RNA recognition motif (RRM)-containing protein (At3g23900), Arabidopsis thaliana

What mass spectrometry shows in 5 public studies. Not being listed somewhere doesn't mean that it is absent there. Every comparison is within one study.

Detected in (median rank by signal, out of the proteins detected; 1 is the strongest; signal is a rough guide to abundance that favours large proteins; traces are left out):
whole plant  #3100 of 7700 (2 studies, 2800 to 3300)

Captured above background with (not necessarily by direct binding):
NRPD1-3xFLAG pull-down vs nrpd1-3 mutant without tag — anti-FLAG pull-downs from flowers of Arabidopsis thaliana — 6.8-fold (n=3)
U1 snRNA pull-down vs lacZ control oligonucleotide — formaldehyde-crosslinked seedlings of Arabidopsis thaliana, snRNA pull-downs with biotinylated antisense oligonucleotides — quantified only in U1 snRNA (n=3)

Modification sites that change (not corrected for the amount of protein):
S659 phosphorylation (AT3G23900): phosphate vs phosphate-starved — Arabidopsis thaliana suspension cell cultures — 5.7-fold lower (n=4)
S659 phosphorylation (AT3G23900): phosphate vs phosphite — Arabidopsis thaliana suspension cell cultures — 8-fold lower (n=3)
S661 phosphorylation (AT3G23900): phosphate vs phosphate-starved — Arabidopsis thaliana suspension cell cultures — 4.9-fold lower (n=4)
S661 phosphorylation (AT3G23900): phosphate vs phosphite — Arabidopsis thaliana suspension cell cultures — 6.6-fold lower (n=3)
S713 phosphorylation (AT3G23900): phosphite vs phosphate-starved — Arabidopsis thaliana suspension cell cultures — 3-fold lower (n=3)
S724 phosphorylation (AT3G23900): phosphate vs phosphite — Arabidopsis thaliana suspension cell cultures — 2.4-fold lower (n=3)
S841 phosphorylation (AT3G23900): phosphate vs phosphate-starved — Arabidopsis thaliana suspension cell cultures — 3.8-fold lower (n=4)
S841 phosphorylation (AT3G23900): phosphate vs phosphite — Arabidopsis thaliana suspension cell cultures — 4.2-fold lower (n=3)